Os07g0129300, Os07g0129300 protein, Oryza sativa

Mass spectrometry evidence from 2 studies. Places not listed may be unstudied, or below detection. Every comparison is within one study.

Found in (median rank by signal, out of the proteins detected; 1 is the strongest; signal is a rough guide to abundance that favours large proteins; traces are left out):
leaf (Oryza sativa with Schizotetranychus oryzae): no. 120 of 510 (1 study)
seedling: no. 600 of 4200 (1 study)

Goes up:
Schizotetranychus oryzae infestation vs control [leaves of greenhouse-grown Oryza sativa cv. Nipponbare plants]: 11-fold (n=3)